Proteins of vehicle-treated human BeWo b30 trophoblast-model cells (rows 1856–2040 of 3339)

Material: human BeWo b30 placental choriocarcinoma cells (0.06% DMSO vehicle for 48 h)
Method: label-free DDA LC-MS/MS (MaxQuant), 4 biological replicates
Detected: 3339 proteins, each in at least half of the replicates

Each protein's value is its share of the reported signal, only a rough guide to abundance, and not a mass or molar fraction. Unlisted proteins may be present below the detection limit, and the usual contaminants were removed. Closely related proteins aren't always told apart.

| Gene name | Accession | Name | Amount (ppm) | Found in |
| --- | --- | --- | --- | --- |
| ARF1 | P84077 | ADP-ribosylation factor 1 | 28 | 4/4 |
| PEG3 | Q9GZU2 | Paternally-expressed gene 3 protein | 28 | 4/4 |
| RPL27A | P46776 | Large ribosomal subunit protein uL15 | 28 | 4/4 |
| NELFB | Q8WX92 | Negative elongation factor B | 28 | 4/4 |
| NSMCE3 | Q96MG7 | Non-structural maintenance of chromosomes element 3 homolog | 28 | 4/4 |
| IGSF3 | O75054 | Immunoglobulin superfamily member 3 | 28 | 4/4 |
| MED15 | Q96RN5 | Mediator of RNA polymerase II transcription subunit 15 | 28 | 4/4 |
| ING5 | Q8WYH8 | Inhibitor of growth protein 5 | 28 | 4/4 |
| RPS3 | P23396 | Small ribosomal subunit protein uS3 | 28 | 4/4 |
| SS18 | Q15532 | Protein SSXT | 28 | 4/4 |
| RNF40 | O75150 | E3 ubiquitin-protein ligase BRE1B | 28 | 4/4 |
| RAB5C | P51148 | Ras-related protein Rab-5C | 28 | 4/4 |
| KIF20A | O95235 | Kinesin-like protein KIF20A | 28 | 4/4 |
| LSM1 | O15116 | U6 snRNA-associated Sm-like protein LSm1 | 28 | 4/4 |
| SLC4A1AP | Q9BWU0 | Kanadaptin | 28 | 4/4 |
| HNRNPUL1 | Q9BUJ2 | Heterogeneous nuclear ribonucleoprotein U-like protein 1 | 28 | 4/4 |
| FBLN1 | P23142 | Fibulin-1 | 28 | 4/4 |
| KIF4A | O95239 | Chromosome-associated kinesin KIF4A | 28 | 4/4 |
| TOX4 | O94842 | TOX high mobility group box family member 4 | 28 | 4/4 |
| CDC42SE2 | Q9NRR3 | CDC42 small effector protein 2 | 28 | 3/4 |
| POLR2L | P62875 | DNA-directed RNA polymerases I, II, and III subunit RPABC5 | 28 | 4/4 |
| WDR70 | Q9NW82 | WD repeat-containing protein 70 | 28 | 4/4 |
| CMBL | Q96DG6 | Carboxymethylenebutenolidase homolog | 28 | 4/4 |
| SEPTIN8 | Q92599 | Septin-8 | 28 | 4/4 |
| PML | P29590 | Protein PML | 28 | 4/4 |
| LETM1 | O95202 | Mitochondrial proton/calcium exchanger protein | 28 | 4/4 |
| E2F4 | Q16254 | Transcription factor E2F4 | 28 | 4/4 |
| NOL12 | Q9UGY1 | Nucleolar protein 12 | 28 | 4/4 |
| AASDHPPT | Q9NRN7 | L-aminoadipate-semialdehyde dehydrogenase-phosphopantetheinyl transferase | 27 | 4/4 |
| MAP1S | Q66K74 | Microtubule-associated protein 1S | 27 | 4/4 |
| SEC23IP | Q9Y6Y8 | SEC23-interacting protein | 27 | 4/4 |
| HPCAL1 | P37235 | Hippocalcin-like protein 1 | 27 | 4/4 |
| HUWE1 | Q7Z6Z7 | E3 ubiquitin-protein ligase HUWE1 | 27 | 4/4 |
| KRI1 | Q8N9T8 | Protein KRI1 homolog | 27 | 4/4 |
| GAMT | Q14353 | Guanidinoacetate N-methyltransferase | 27 | 4/4 |
| STRN4 | Q9NRL3 | Striatin-4 | 27 | 4/4 |
| CGGBP1 | Q9UFW8 | CGG triplet repeat-binding protein 1 | 27 | 4/4 |
| KPNA6 | O60684 | Importin subunit alpha-7 | 27 | 4/4 |
| RPL7A | P62424 | Large ribosomal subunit protein eL8 | 27 | 4/4 |
| ARFGAP3 | Q9NP61 | ADP-ribosylation factor GTPase-activating protein 3 | 27 | 4/4 |
| CLASRP | Q8N2M8 | CLK4-associating serine/arginine rich protein | 27 | 4/4 |
| CCDC137 | Q6PK04 | Coiled-coil domain-containing protein 137 | 27 | 4/4 |
| NXPE2 | Q96DL1 | NXPE family member 2 | 27 | 3/4 |
| DLGAP4 | Q9Y2H0 | Disks large-associated protein 4 | 27 | 4/4 |
| REXO1 | Q8N1G1 | RNA exonuclease 1 homolog | 27 | 4/4 |
| NCOA5 | Q9HCD5 | Nuclear receptor coactivator 5 | 27 | 4/4 |
| TBCC | Q15814 | Tubulin-specific chaperone C | 27 | 4/4 |
| PARD6B | Q9BYG5 | Partitioning defective 6 homolog beta | 27 | 4/4 |
| CCDC85C | A6NKD9 | Coiled-coil domain-containing protein 85C | 27 | 4/4 |
| REEP5 | Q00765 | Receptor expression-enhancing protein 5 | 26 | 4/4 |
| RNPEP | Q9H4A4 | Aminopeptidase B | 26 | 4/4 |
| MMAB | Q96EY8 | Corrinoid adenosyltransferase MMAB | 26 | 4/4 |
| CCDC9 | Q9Y3X0 | Coiled-coil domain-containing protein 9 | 26 | 4/4 |
| RSL1D1 | O76021 | Ribosomal L1 domain-containing protein 1 | 26 | 4/4 |
| HDHD3 | Q9BSH5 | Haloacid dehalogenase-like hydrolase domain-containing protein 3 | 26 | 4/4 |
| IPO8 | O15397 | Importin-8 | 26 | 4/4 |
| ARHGEF38 | Q9NXL2 | Rho guanine nucleotide exchange factor 38 | 26 | 4/4 |
| PSMD8 | P48556 | 26S proteasome non-ATPase regulatory subunit 8 | 26 | 4/4 |
| MAD1L1 | Q9Y6D9 | Mitotic spindle assembly checkpoint protein MAD1 | 26 | 4/4 |
| MRPS26 | Q9BYN8 | Small ribosomal subunit protein mS26 | 26 | 4/4 |
| NOP58 | Q9Y2X3 | Nucleolar protein 58 | 26 | 4/4 |
| DOHH | Q9BU89 | Deoxyhypusine hydroxylase | 26 | 4/4 |
| CPD | O75976 | Carboxypeptidase D | 26 | 4/4 |
| SCN9A | Q15858 | Sodium channel protein type 9 subunit alpha | 26 | 4/4 |
| ADH5 | P11766 | Alcohol dehydrogenase class-3 | 26 | 4/4 |
| CCDC97 | Q96F63 | Coiled-coil domain-containing protein 97 | 26 | 4/4 |
| CDC34 | P49427 | Ubiquitin-conjugating enzyme E2 R1 | 25 | 4/4 |
| NAE1 | Q13564 | NEDD8-activating enzyme E1 regulatory subunit | 25 | 4/4 |
| FKBP8 | Q14318 | Peptidyl-prolyl cis-trans isomerase FKBP8 | 25 | 4/4 |
| SCAMP1 | O15126 | Secretory carrier-associated membrane protein 1 | 25 | 4/4 |
| IPO7 | O95373 | Importin-7 | 25 | 4/4 |
| SNX9 | Q9Y5X1 | Sorting nexin-9 | 25 | 4/4 |
| ILKAP | Q9H0C8 | Integrin-linked kinase-associated serine/threonine phosphatase 2C | 25 | 4/4 |
| NDUFB4 | O95168 | NADH dehydrogenase [ubiquinone] 1 beta subcomplex subunit 4 | 25 | 4/4 |
| RRP1 | P56182 | Ribosomal RNA processing protein 1 homolog A | 25 | 4/4 |
| HSPA14 | Q0VDF9 | Heat shock 70 kDa protein 14 | 25 | 4/4 |
| LAMTOR3 | Q9UHA4 | Ragulator complex protein LAMTOR3 | 25 | 4/4 |
| LIMS1 | P48059 | LIM and senescent cell antigen-like-containing domain protein 1 | 25 | 4/4 |
| OGFOD1 | Q8N543 | Prolyl 3-hydroxylase OGFOD1 | 25 | 4/4 |
| GOPC | Q9HD26 | Golgi-associated PDZ and coiled-coil motif-containing protein | 25 | 4/4 |
| RPS27L | Q71UM5 | Ribosomal protein eS27-like | 25 | 4/4 |
| SUPT5H | O00267 | Transcription elongation factor SPT5 | 25 | 4/4 |
| BUD13 | Q9BRD0 | BUD13 homolog | 25 | 4/4 |
| ZNF217 | O75362 | Zinc finger protein 217 | 25 | 4/4 |
| NHSL1 | Q5SYE7 | NHS-like protein 1 | 25 | 4/4 |
| TSN | Q15631 | Translin | 25 | 4/4 |
| FOLR1 | P15328 | Folate receptor alpha | 25 | 4/4 |
| SNRNP40 | Q96DI7 | U5 small nuclear ribonucleoprotein 40 kDa protein | 25 | 3/4 |
| UBA2 | Q9UBT2 | SUMO-activating enzyme subunit 2 | 25 | 4/4 |
| MRPL13 | Q9BYD1 | Large ribosomal subunit protein uL13m | 24 | 4/4 |
| PAPSS1 | O43252 | Bifunctional 3'-phosphoadenosine 5'-phosphosulfate synthase 1 | 24 | 4/4 |
| ADSL | P30566 | Adenylosuccinate lyase | 24 | 4/4 |
| EDC3 | Q96F86 | Enhancer of mRNA-decapping protein 3 | 24 | 4/4 |
| ARID3B | Q8IVW6 | AT-rich interactive domain-containing protein 3B | 24 | 4/4 |
| MLF2 | Q15773 | Myeloid leukemia factor 2 | 24 | 4/4 |
| MED9 | Q9NWA0 | Mediator of RNA polymerase II transcription subunit 9 | 24 | 3/4 |
| GATAD2B | Q8WXI9 | Transcriptional repressor p66-beta | 24 | 4/4 |
| PSPH | P78330 | Phosphoserine phosphatase | 24 | 4/4 |
| ANXA8 | P13928 | Annexin A8 | 24 | 4/4 |
| PPP1CA | P62136 | Serine/threonine-protein phosphatase PP1-alpha catalytic subunit | 24 | 4/4 |
| SYF2 | O95926 | Pre-mRNA-splicing factor SYF2 | 24 | 4/4 |
| NDUFA2 | O43678 | NADH dehydrogenase [ubiquinone] 1 alpha subcomplex subunit 2 | 24 | 4/4 |
| SLC5A6 | Q9Y289 | Sodium-dependent multivitamin transporter | 24 | 4/4 |
| AHNAK2 | Q8IVF2 | Protein AHNAK2 | 24 | 4/4 |
| RREB1 | Q92766 | Ras-responsive element-binding protein 1 | 24 | 4/4 |
| GGH | Q92820 | Gamma-glutamyl hydrolase | 24 | 4/4 |
| SELENOF | O60613 | Selenoprotein F | 24 | 4/4 |
| UQCRQ | O14949 | Cytochrome b-c1 complex subunit 8 | 24 | 4/4 |
| COL6A3 | P12111 | Collagen alpha-3(VI) chain | 24 | 4/4 |
| UTRN | P46939 | Utrophin | 24 | 4/4 |
| THOC2 | Q8NI27 | THO complex subunit 2 | 24 | 4/4 |
| C9orf40 | Q8IXQ3 | Uncharacterized protein C9orf40 | 24 | 4/4 |
| WDR74 | Q6RFH5 | WD repeat-containing protein 74 | 24 | 4/4 |
| RBM33 | Q96EV2 | RNA-binding protein 33 | 24 | 4/4 |
| EIF4EBP2 | Q13542 | Eukaryotic translation initiation factor 4E-binding protein 2 | 24 | 4/4 |
| PMF1 | Q6P1K2 | Polyamine-modulated factor 1 | 24 | 4/4 |
| IARS2 | Q9NSE4 | Isoleucine--tRNA ligase, mitochondrial | 23 | 4/4 |
| SSNA1 | O43805 | Microtubule nucleation factor SSNA1 | 23 | 4/4 |
| SIN3A | Q96ST3 | Paired amphipathic helix protein Sin3a | 23 | 4/4 |
| EHD4 | Q9H223 | EH domain-containing protein 4 | 23 | 4/4 |
| TERF2IP | Q9NYB0 | Telomeric repeat-binding factor 2-interacting protein 1 | 23 | 4/4 |
| PPP4R2 | Q9NY27 | Serine/threonine-protein phosphatase 4 regulatory subunit 2 | 23 | 4/4 |
| MACF1 | Q9UPN3 | Microtubule-actin cross-linking factor 1, isoforms 1/2/3/4/5 | 23 | 4/4 |
| PPP1R10 | Q96QC0 | Serine/threonine-protein phosphatase 1 regulatory subunit 10 | 23 | 4/4 |
| MRPS27 | Q92552 | Small ribosomal subunit protein mS27 | 23 | 4/4 |
| MAP7D1 | Q3KQU3 | MAP7 domain-containing protein 1 | 23 | 4/4 |
| ATP12A | P54707 | Potassium-transporting ATPase alpha chain 2 | 23 | 4/4 |
| TRAFD1 | O14545 | TRAF-type zinc finger domain-containing protein 1 | 23 | 4/4 |
| ISCU | Q9H1K1 | Iron-sulfur cluster assembly enzyme ISCU | 23 | 3/4 |
| POLR2D | O15514 | DNA-directed RNA polymerase II subunit RPB4 | 23 | 4/4 |
| SPECC1L | Q69YQ0 | Cytospin-A | 23 | 4/4 |
| MED8 | Q96G25 | Mediator of RNA polymerase II transcription subunit 8 | 23 | 4/4 |
| CTBP1 | Q13363 | C-terminal-binding protein 1 | 23 | 4/4 |
| DNPH1 | O43598 | 5-hydroxymethyl-dUMP N-hydrolase | 23 | 4/4 |
| RPL8 | P62917 | Large ribosomal subunit protein uL2 | 23 | 4/4 |
| ZNF519 | Q8TB69 | Zinc finger protein 519 | 23 | 3/4 |
| GNG2 | P59768 | Guanine nucleotide-binding protein G(I)/G(S)/G(O) subunit gamma-2 | 23 | 4/4 |
| UBE2E1 | Y-FGCZCont00056 |  | 23 | 4/4 |
| GAR1 | Q9NY12 | H/ACA ribonucleoprotein complex subunit 1 | 23 | 4/4 |
| HECTD1 | Q9ULT8 | E3 ubiquitin-protein ligase HECTD1 | 23 | 4/4 |
| C19orf25 | Q9UFG5 | UPF0449 protein C19orf25 | 23 | 4/4 |
| MYO18B | Q8IUG5 | Unconventional myosin-XVIIIb | 23 | 4/4 |
| PHF3 | Q92576 | PHD finger protein 3 | 23 | 4/4 |
| RBX1 | P62877 | E3 ubiquitin-protein ligase RBX1 | 23 | 4/4 |
| KNSTRN | Q9Y448 | Small kinetochore-associated protein | 23 | 4/4 |
| GPHN | Q9NQX3 | Gephyrin | 23 | 4/4 |
| PDRG1 | Q9NUG6 | p53 and DNA damage-regulated protein 1 | 23 | 4/4 |
| PPP6R1 | Q9UPN7 | Serine/threonine-protein phosphatase 6 regulatory subunit 1 | 22 | 4/4 |
| SPINT2 | O43291 | Kunitz-type protease inhibitor 2 | 22 | 4/4 |
| SRP72 | O76094 | Signal recognition particle subunit SRP72 | 22 | 4/4 |
| TPM2 | P07951 | Tropomyosin beta chain | 22 | 4/4 |
| TNFAIP8 | O95379 | Tumor necrosis factor alpha-induced protein 8 | 22 | 4/4 |
| RAD23A | P54725 | UV excision repair protein RAD23 homolog A | 22 | 4/4 |
| MCM7 | P33993 | DNA replication licensing factor MCM7 | 22 | 4/4 |
| GNL2 | Q13823 | Nucleolar GTP-binding protein 2 | 22 | 4/4 |
| POLR2J3 | Q9H1A7 | DNA-directed RNA polymerase II subunit RPB11-b2 | 22 | 4/4 |
| EPB41L1 | Q9H4G0 | Band 4.1-like protein 1 | 22 | 4/4 |
| PCLAF | Q15004 | PCNA-associated factor | 22 | 4/4 |
| TSR2 | Q969E8 | Pre-rRNA-processing protein TSR2 homolog | 22 | 4/4 |
| SLC35A4 | L0R6Q1 | SLC35A4 upstream open reading frame protein | 22 | 4/4 |
| MRPL9 | Q9BYD2 | Large ribosomal subunit protein bL9m | 22 | 4/4 |
| BRD8 | Q9H0E9 | Bromodomain-containing protein 8 | 22 | 4/4 |
| RAC1 | P63000 | Ras-related C3 botulinum toxin substrate 1 | 22 | 4/4 |
| SRFBP1 | Q8NEF9 | Serum response factor-binding protein 1 | 22 | 4/4 |
| IRF2BP1 | Q8IU81 | Interferon regulatory factor 2-binding protein 1 | 22 | 4/4 |
| ZNG1A | Q9BRT8 | Zinc-regulated GTPase metalloprotein activator 1A | 22 | 4/4 |
| HOOK3 | Q86VS8 | Protein Hook homolog 3 | 22 | 4/4 |
| PPIF | P30405 | Peptidyl-prolyl cis-trans isomerase F, mitochondrial | 22 | 4/4 |
| HDAC2 | Q92769 | Histone deacetylase 2 | 22 | 4/4 |
| ITPK1 | Q13572 | Inositol-tetrakisphosphate 1-kinase | 22 | 4/4 |
| CARS1 | P49589 | Cysteine--tRNA ligase, cytoplasmic | 22 | 4/4 |
| PGD | P52209 | 6-phosphogluconate dehydrogenase, decarboxylating | 22 | 4/4 |
| SEC22B | O75396 | Vesicle-trafficking protein SEC22b | 22 | 4/4 |
| NIT2 | Q9NQR4 | Omega-amidase NIT2 | 22 | 4/4 |
| ARPC5L | Q9BPX5 | Actin-related protein 2/3 complex subunit 5-like protein | 22 | 4/4 |
| PHIP | Q8WWQ0 | PH-interacting protein | 22 | 4/4 |
| IST1 | P53990 | IST1 homolog | 22 | 4/4 |
| TUBB2B | Q9BVA1 | Tubulin beta-2B chain | 22 | 4/4 |
| POLR2H | P52434 | DNA-directed RNA polymerases I, II, and III subunit RPABC3 | 21 | 4/4 |
| HSPA4L | O95757 | Heat shock 70 kDa protein 4L | 21 | 4/4 |
| HDHD5 | Q9BXW7 | Haloacid dehalogenase-like hydrolase domain-containing 5 | 21 | 4/4 |
| CERT1 | Q9Y5P4 | Ceramide transfer protein | 21 | 4/4 |
| PPM1A | P35813 | Protein phosphatase 1A | 21 | 4/4 |
| NSL1 | Q96IY1 | Kinetochore-associated protein NSL1 homolog | 21 | 4/4 |
| NIPBL | Q6KC79 | Nipped-B-like protein | 21 | 4/4 |